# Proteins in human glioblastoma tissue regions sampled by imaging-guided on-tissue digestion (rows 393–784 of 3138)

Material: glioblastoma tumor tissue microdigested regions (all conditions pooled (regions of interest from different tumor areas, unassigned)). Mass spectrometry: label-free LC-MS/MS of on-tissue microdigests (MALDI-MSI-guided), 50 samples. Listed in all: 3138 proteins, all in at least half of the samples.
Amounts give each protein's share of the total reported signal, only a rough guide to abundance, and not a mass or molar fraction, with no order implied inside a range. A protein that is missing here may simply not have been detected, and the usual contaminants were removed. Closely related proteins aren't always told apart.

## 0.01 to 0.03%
gene	protein
A1BG	Alpha-1B-glycoprotein
ABAT	4-aminobutyrate aminotransferase, mitochondrial
ACAA2	3-ketoacyl-CoA thiolase, mitochondrial
ACADM	Medium-chain specific acyl-CoA dehydrogenase, mitochondrial
ACADVL	Very long-chain specific acyl-CoA dehydrogenase, mitochondrial
ACLY	ATP-citrate synthase
ACO1	Cytoplasmic aconitate hydratase
ACOT7	Cytosolic acyl coenzyme A thioester hydrolase
ACTR1A	Alpha-centractin
ADD2	Beta-adducin
ADD3	Gamma-adducin
AHCY	Adenosylhomocysteinase
AHCYL1	S-adenosylhomocysteine hydrolase-like protein 1
AHNAK2	Protein AHNAK2
AK3	GTP:AMP phosphotransferase AK3, mitochondrial
AK4	Adenylate kinase 4, mitochondrial
AKR1A1	Aldo-keto reductase family 1 member A1
AKR1B1	Aldo-keto reductase family 1 member B1
ALDH1L1	Cytosolic 10-formyltetrahydrofolate dehydrogenase
ALYREF	THO complex subunit 4
AMPH	Amphiphysin
ANP32A	Acidic leucine-rich nuclear phosphoprotein 32 family member A
AP2A1	AP-2 complex subunit alpha-1
APOB	Apolipoprotein B-100
APOC3	Apolipoprotein C-III
AQP1	Aquaporin-1
ARHGAP1	Rho GTPase-activating protein 1
ARHGDIB	Rho GDP-dissociation inhibitor 2
ARL3	ADP-ribosylation factor-like protein 3
ARPC1A	Actin-related protein 2/3 complex subunit 1A
ARPC5	Actin-related protein 2/3 complex subunit 5
ARPP19	cAMP-regulated phosphoprotein 19
ATP1B1	Sodium/potassium-transporting ATPase subunit beta-1
ATP2B4	Plasma membrane calcium-transporting ATPase 4
ATP5F1C	ATP synthase F(1) complex subunit gamma, mitochondrial
ATP5ME	ATP synthase F(0) complex subunit e, mitochondrial
ATP5MG	ATP synthase F(0) complex subunit g, mitochondrial
ATP5PB	ATP synthase peripheral stalk subunit b, mitochondrial
ATP6V1D	V-type proton ATPase subunit D
ATP6V1E1	V-type proton ATPase subunit E 1
ATP6V1G2	V-type proton ATPase subunit G 2
ATP6V1H	V-type proton ATPase subunit H
BAG3	BAG family molecular chaperone regulator 3
BCAN	Brevican core protein
BIN1	Myc box-dependent-interacting protein 1
BLVRA	Biliverdin reductase A
BLVRB	Flavin reductase (NADPH)
CACYBP	Calcyclin-binding protein
CAP2	Adenylyl cyclase-associated protein 2
CAPG	Macrophage-capping protein
CAPN1	Calpain-1 catalytic subunit
CAPN2	Calpain-2 catalytic subunit
CAPZA1	F-actin-capping protein subunit alpha-1
CAPZB	F-actin-capping protein subunit beta
CARS1	Cysteine--tRNA ligase, cytoplasmic
CBR3	Carbonyl reductase [NADPH] 3
CD44	CD44 antigen
CDC37	Hsp90 co-chaperone Cdc37
CDH2	Cadherin-2
CDV3	Protein CDV3 homolog
CFB	Complement factor B
CFL2	Cofilin-2
CIRBP	Cold-inducible RNA-binding protein
CKAP5	Cytoskeleton-associated protein 5
CKMT1A	Creatine kinase U-type, mitochondrial
CLASP2	CLIP-associating protein 2
CLIC1	Chloride intracellular channel protein 1
CLTA	Clathrin light chain A
CMPK1	UMP-CMP kinase
CNTN1	Contactin-1
CNTNAP1	Contactin-associated protein 1
COPA	Coatomer subunit alpha
COPB1	Coatomer subunit beta
COPS2	COP9 signalosome complex subunit 2
CORO1C	Coronin-1C
COTL1	Coactosin-like protein
COX5A	Cytochrome c oxidase subunit 5A, mitochondrial
COX6A1	Cytochrome c oxidase subunit 6A1, mitochondrial
CP	Ceruloplasmin
CRYM	Ketimine reductase mu-crystallin
CTNNA1	Catenin alpha-1
CTNND1	Catenin delta-1
CTNND2	Catenin delta-2
CTSB	Cathepsin B
CTTN	Src substrate cortactin
CYFIP2	Cytoplasmic FMR1-interacting protein 2
CYRIB	CYFIP-related Rac1 interactor B
DBNL	Drebrin-like protein
DCLK2	Serine/threonine-protein kinase DCLK2
DDOST	Dolichyl-diphosphooligosaccharide--protein glycosyltransferase 48 kDa subunit
DDT/DDTL	D-dopachrome decarboxylase
DDX1	ATP-dependent RNA helicase DDX1
DDX3X	ATP-dependent RNA helicase DDX3X
DDX5	Probable ATP-dependent RNA helicase DDX5
DDX6	Probable ATP-dependent RNA helicase DDX6
DLD	Dihydrolipoyl dehydrogenase, mitochondrial
DLST	Dihydrolipoyllysine-residue succinyltransferase component of 2-oxoglutarate dehydrogenase complex, mitochondrial
DNM1L	Dynamin-1-like protein
DNM2	Dynamin-2
DNM3	Dynamin-3
DPYSL4	Dihydropyrimidinase-related protein 4
DST	Dystonin
DYNC1I2	Cytoplasmic dynein 1 intermediate chain 2
DYNC1LI1	Cytoplasmic dynein 1 light intermediate chain 1
DYNC1LI2	Cytoplasmic dynein 1 light intermediate chain 2
ECHS1	Enoyl-CoA hydratase, mitochondrial
EEA1	Early endosome antigen 1
EEF1A2	Elongation factor 1-alpha 2
EGFR	Epidermal growth factor receptor
EHD1	EH domain-containing protein 1
EHD3	EH domain-containing protein 3
EIF1/EIF1B	Eukaryotic translation initiation factor 1
EIF3A	Eukaryotic translation initiation factor 3 subunit A
EIF4A2	Eukaryotic initiation factor 4A-II
EIF4G1	Eukaryotic translation initiation factor 4 gamma 1
EIF4H	Eukaryotic translation initiation factor 4H
ELAVL1	ELAV-like protein 1
EPHX1	Epoxide hydrolase 1
EPRS1	Bifunctional glutamate/proline--tRNA ligase
ERLIN2	Erlin-2
ERP29	Endoplasmic reticulum resident protein 29
ESD	S-formylglutathione hydrolase
ETFA	Electron transfer flavoprotein subunit alpha, mitochondrial
ETFB	Electron transfer flavoprotein subunit beta
FABP5	Fatty acid-binding protein 5
FARSA	Phenylalanine--tRNA ligase alpha subunit
FARSB	Phenylalanine--tRNA ligase beta subunit
FBL	rRNA 2'-O-methyltransferase fibrillarin
FERMT2	Fermitin family homolog 2
FKBP4	Peptidyl-prolyl cis-trans isomerase FKBP4
FLOT1	Flotillin-1
FLOT2	Flotillin-2
FUBP3	Far upstream element-binding protein 3
FUS	RNA-binding protein FUS
G3BP1	Ras GTPase-activating protein-binding protein 1
GARS1	Glycine--tRNA ligase
GATD3	Glutamine amidotransferase-like class 1 domain-containing protein 3, mitochondrial
GATM	Glycine amidinotransferase, mitochondrial
GET3	ATPase GET3
GLO1	Lactoylglutathione lyase
GLOD4	Glyoxalase domain-containing protein 4
GNA13	Guanine nucleotide-binding protein subunit alpha-13
GNAQ	Guanine nucleotide-binding protein G(q) subunit alpha
GNAS	Guanine nucleotide-binding protein G(s) subunit alpha isoforms XLas
GNB2	Guanine nucleotide-binding protein G(I)/G(S)/G(T) subunit beta-2
GNPDA1	Glucosamine-6-phosphate deaminase 1
GOT1	Aspartate aminotransferase, cytoplasmic
GRHPR	Glyoxylate reductase/hydroxypyruvate reductase
GSTK1	Glutathione S-transferase kappa 1
GSTM2	Glutathione S-transferase Mu 2
GSTO1	Glutathione S-transferase omega-1
H1-10	Histone H1.10
H3C15/H3-3A/H3C1/…	Histone H3.2
HADH	Hydroxyacyl-coenzyme A dehydrogenase, mitochondrial
HDGF	Hepatoma-derived growth factor
HDLBP	Vigilin
HEPACAM	Hepatic and glial cell adhesion molecule
HEXB	Beta-hexosaminidase subunit beta
HLA-A	HLA class I histocompatibility antigen, A alpha chain
HNRNPA0	Heterogeneous nuclear ribonucleoprotein A0
HNRNPAB	Heterogeneous nuclear ribonucleoprotein A/B
HNRNPDL	Heterogeneous nuclear ribonucleoprotein D-like
HNRNPH1	Heterogeneous nuclear ribonucleoprotein H
HNRNPUL2	Heterogeneous nuclear ribonucleoprotein U-like protein 2
HP	Haptoglobin
HP1BP3	Heterochromatin protein 1-binding protein 3
HPX	Hemopexin
HSD17B10	3-hydroxyacyl-CoA dehydrogenase type-2
HSP90AB2P	Putative heat shock protein HSP 90-beta 2
HSPA12A	Heat shock 70 kDa protein 12A
HSPA2	Heat shock-related 70 kDa protein 2
HSPH1	Heat shock protein 105 kDa
IARS1	Isoleucine--tRNA ligase, cytoplasmic
IDH3A	Isocitrate dehydrogenase [NAD] subunit alpha, mitochondrial
IDH3B	Isocitrate dehydrogenase [NAD] subunit beta, mitochondrial
IGHA1	Immunoglobulin heavy constant alpha 1
IGHG2	Immunoglobulin heavy constant gamma 2
IGKC	Immunoglobulin kappa constant
IGLC3/IGLC2/IGLC6/…	Immunoglobulin lambda constant 3
ITIH1	Inter-alpha-trypsin inhibitor heavy chain H1
KCTD12	BTB/POZ domain-containing protein KCTD12
KHDRBS1	KH domain-containing, RNA-binding, signal transduction-associated protein 1
KIF5B	Kinesin-1 heavy chain
KLC1	Kinesin light chain 1
KNG1	Kininogen-1
LARS1	Leucine--tRNA ligase, cytoplasmic
LCP1	Plastin-2
LETM1	Mitochondrial proton/calcium exchanger protein
LMAN1	Protein ERGIC-53
LMNB1	Lamin-B1
LMNB2	Lamin-B2
LONP1	Lon protease homolog, mitochondrial
LRP1	Prolow-density lipoprotein receptor-related protein 1
LRPPRC	Leucine-rich PPR motif-containing protein, mitochondrial
LRRC47	Leucine-rich repeat-containing protein 47
LTA4H	Leukotriene A-4 hydrolase
MACF1	Microtubule-actin cross-linking factor 1, isoforms 1/2/3/4/5
MAP1LC3A	Microtubule-associated protein 1 light chain 3 alpha
MAP2K1	Dual specificity mitogen-activated protein kinase kinase 1
MAP6	Microtubule-associated protein 6
MAPRE2	Microtubule-associated protein RP/EB family member 2
MAT2A	S-adenosylmethionine synthase isoform type-2
MIF	Macrophage migration inhibitory factor
MTDH	Protein LYRIC
MYH14	Myosin-14
MYL12A/MYL12B	Myosin regulatory light chain 12A
NAP1L1	Nucleosome assembly protein 1-like 1
NAPA	Alpha-soluble NSF attachment protein
NARS1	Asparagine--tRNA ligase, cytoplasmic
NDRG1	Protein NDRG1
NDUFS1	NADH-ubiquinone oxidoreductase 75 kDa subunit, mitochondrial
NDUFS3	NADH dehydrogenase [ubiquinone] iron-sulfur protein 3, mitochondrial
NEDD8	Ubiquitin-like protein NEDD8
NEFH	Neurofilament heavy polypeptide
NHERF1	Na(+)/H(+) exchange regulatory cofactor NHE-RF1
NIPSNAP1	Protein NipSnap homolog 1
NPM1	Nucleophosmin
NRCAM	Neuronal cell adhesion molecule
NSFL1C	NSFL1 cofactor p47
NUMA1	Nuclear mitotic apparatus protein 1
OGDH	2-oxoglutarate dehydrogenase complex component E1
OLA1	Obg-like ATPase 1
OPA1	Dynamin-like GTPase OPA1, mitochondrial
OTUB1	Ubiquitin thioesterase OTUB1
OXCT1	Succinyl-CoA:3-ketoacid coenzyme A transferase 1, mitochondrial
PA2G4	Proliferation-associated protein 2G4
PACSIN1	Protein kinase C and casein kinase substrate in neurons protein 1
PADI2	Protein-arginine deiminase type-2
PAFAH1B1	Platelet-activating factor acetylhydrolase IB subunit beta
PAFAH1B2	Platelet-activating factor acetylhydrolase IB subunit alpha2
PAFAH1B3	Platelet-activating factor acetylhydrolase IB subunit alpha1
PALM	Paralemmin-1
PC	Pyruvate carboxylase, mitochondrial
PCBP1	Poly(rC)-binding protein 1
PCBP2	Poly(rC)-binding protein 2
PCMT1	Protein-L-isoaspartate(D-aspartate) O-methyltransferase
PDAP1	28 kDa heat- and acid-stable phosphoprotein
PDCD6IP	Programmed cell death 6-interacting protein
PDHA1	Pyruvate dehydrogenase E1 component subunit alpha, somatic form, mitochondrial
PDHB	Pyruvate dehydrogenase E1 component subunit beta, mitochondrial
PDLIM5	PDZ and LIM domain protein 5
PDZD2	PDZ domain-containing protein 2
PFN2	Profilin-2
PGRMC1	Membrane-associated progesterone receptor component 1
PIN1	Peptidyl-prolyl cis-trans isomerase NIMA-interacting 1
PIP4K2A	Phosphatidylinositol 5-phosphate 4-kinase type-2 alpha
PLCD1	1-phosphatidylinositol 4,5-bisphosphate phosphodiesterase delta-1
PLP1	Myelin proteolipid protein
PLS3	Plastin-3
PNP	Purine nucleoside phosphorylase
PNPO	Pyridoxine-5'-phosphate oxidase
PON2	Serum paraoxonase/arylesterase 2
PPA1	Inorganic pyrophosphatase
PPP1CB	Serine/threonine-protein phosphatase PP1-beta catalytic subunit
PPP1R7	Protein phosphatase 1 regulatory subunit 7
PPP3CA	Protein phosphatase 3 catalytic subunit alpha
PPT1	Palmitoyl-protein thioesterase 1
PRDX3	Thioredoxin-dependent peroxide reductase, mitochondrial
PRKAR2A	cAMP-dependent protein kinase type II-alpha regulatory subunit
PRKCA	Protein kinase C alpha type
PRPF8	Pre-mRNA-processing-splicing factor 8
PRPS2	Ribose-phosphate pyrophosphokinase 2
PSMA5	Proteasome subunit alpha type-5
PSMA6	Proteasome subunit alpha type-6
PSMA7	Proteasome subunit alpha type-7
PSMC1	26S proteasome regulatory subunit 4
PSMC2	26S proteasome regulatory subunit 7
PSMC3	26S proteasome regulatory subunit 6A
PSMC4	26S proteasome regulatory subunit 6B
PSMC5	26S proteasome regulatory subunit 8
PSMC6	26S proteasome regulatory subunit 10B
PSMD1	26S proteasome non-ATPase regulatory subunit 1
PSMD11	26S proteasome non-ATPase regulatory subunit 11
PSMD2	26S proteasome non-ATPase regulatory subunit 2
PSMD3	26S proteasome non-ATPase regulatory subunit 3
PSMD4	26S proteasome non-ATPase regulatory subunit 4
PSMD7	26S proteasome non-ATPase regulatory subunit 7
PTBP1	Polypyrimidine tract-binding protein 1
PTPA	Serine/threonine-protein phosphatase 2A activator
PTPN11	Tyrosine-protein phosphatase non-receptor type 11
PYGL	Glycogen phosphorylase, liver form
QKI	KH domain-containing RNA-binding protein QKI
RAB2A	Ras-related protein Rab-2A
RAB5A	Ras-related protein Rab-5A
RAC1	Ras-related C3 botulinum toxin substrate 1
RACK1	Small ribosomal subunit protein RACK1
RANBP1	Ran-specific GTPase-activating protein
RAP1B/RAP1BL	Ras-related protein Rap-1b
RBM17	Splicing factor 45
RBP1	Retinol-binding protein 1
RNH1	Ribonuclease inhibitor
RO60	RNA-binding protein RO60
RPL10A	Large ribosomal subunit protein uL1
RPL11	Large ribosomal subunit protein uL5
RPL13	Large ribosomal subunit protein eL13
RPL17	Large ribosomal subunit protein uL22
RPL21	Large ribosomal subunit protein eL21
RPL23	Large ribosomal subunit protein uL14
RPL23A	Large ribosomal subunit protein uL23
RPL24	Large ribosomal subunit protein eL24
RPL26L1/RPL26	Ribosomal protein uL24-like
RPL38	Large ribosomal subunit protein eL38
RPL9	Large ribosomal subunit protein uL6
RPN1	Dolichyl-diphosphooligosaccharide--protein glycosyltransferase subunit 1
RPN2	Dolichyl-diphosphooligosaccharide--protein glycosyltransferase subunit 2
RPS10	Small ribosomal subunit protein eS10
RPS15A	Small ribosomal subunit protein uS8
RPS18	Small ribosomal subunit protein uS13
RPS2	Small ribosomal subunit protein uS5
RPS20	Small ribosomal subunit protein uS10
RPS24	Small ribosomal subunit protein eS24
RPS28	Small ribosomal subunit protein eS28
RPS3A	Small ribosomal subunit protein eS1
RPS4X	Small ribosomal subunit protein eS4, X isoform
RPS6	Small ribosomal subunit protein eS6
RPS7	Small ribosomal subunit protein eS7
RRBP1	Ribosome-binding protein 1
RTN3	Reticulon-3
RTRAF	RNA transcription, translation and transport factor protein
RUVBL1	RuvB-like 1
RUVBL2	RuvB-like 2
S100A10	Protein S100-A10
S100A13	Protein S100-A13
SAFB	Scaffold attachment factor B1
SAMHD1	Deoxynucleoside triphosphate triphosphohydrolase SAMHD1
SARS1	Serine--tRNA ligase, cytoplasmic
SBDS	Ribosome maturation protein SBDS
SCCPDH	Saccharopine dehydrogenase-like oxidoreductase
SCIN	Scinderin
SCP2	Sterol carrier protein 2
SEC22B	Vesicle-trafficking protein SEC22b
SEPTIN3	Neuronal-specific septin-3
SEPTIN5	Septin-5
SERPINB1	Leukocyte elastase inhibitor
SERPINB6	Serpin B6
SERPINC1	Antithrombin-III
SERPING1	Plasma protease C1 inhibitor
SF3B1	Splicing factor 3B subunit 1
SFXN1	Sideroflexin-1
SH3BGRL	Adapter SH3BGRL
SH3BGRL3	SH3 domain-binding glutamic acid-rich-like protein 3
SH3GL2	Endophilin-A1
SIRPA	Tyrosine-protein phosphatase non-receptor type substrate 1
SKP1	S-phase kinase-associated protein 1
SLC25A3	Solute carrier family 25 member 3
SLC25A4	ADP/ATP translocase 1
SLC25A5	ADP/ATP translocase 2
SNAP25	Synaptosomal-associated protein 25
SNCA	Alpha-synuclein
SNCB	Beta-synuclein
SNX2	Sorting nexin-2
SORBS1	Sorbin and SH3 domain-containing protein 1
SRI	Sorcin
SRSF3	Serine/arginine-rich splicing factor 3
SSB	Lupus La protein
STAT1	Signal transducer and activator of transcription 1-alpha/beta
STX12	Syntaxin-12
STX1B	Syntaxin-1B
SYN2	Synapsin-2
SYNM	Synemin
TALDO1	Transaldolase
TBCA	Tubulin-specific chaperone A
TJP1	Tight junction protein 1
TMOD2	Tropomodulin-2
TMT1A	Thiol S-methyltransferase TMT1A
TPD52L2	Tumor protein D54
TPPP	Tubulin polymerization-promoting protein
TPPP3	Tubulin polymerization-promoting protein family member 3
TPT1	Translationally-controlled tumor protein
TRIM2	Tripartite motif-containing protein 2
TUBA1A/TUBA3E	Tubulin alpha-1A chain
TWF1	Twinfilin-1
TXN	Thioredoxin
TXNDC17	Thioredoxin domain-containing protein 17
TXNRD1	Thioredoxin reductase 1, cytoplasmic
UBA52/RPS27A/UBB/…	Ubiquitin-ribosomal protein eL40 fusion protein
UBE2V2	Ubiquitin-conjugating enzyme E2 variant 2
UGGT1	UDP-glucose:glycoprotein glucosyltransferase 1
UQCRB	Cytochrome b-c1 complex subunit 7
UQCRFS1/UQCRFS1P1	Cytochrome b-c1 complex subunit Rieske, mitochondrial
VAPA	Vesicle-associated membrane protein-associated protein A
VARS1	Valine--tRNA ligase
VCAN	Versican core protein
VCL	Vinculin
VDAC1	Non-selective voltage-gated ion channel VDAC1
VPS35	Vacuolar protein sorting-associated protein 35
WARS1	Tryptophan--tRNA ligase, cytoplasmic
WIZ	Protein Wiz
YARS1	Tyrosine--tRNA ligase, cytoplasmic
YBX1	Y-box-binding protein 1
YLPM1	YLP motif-containing protein 1
ZYX	Zyxin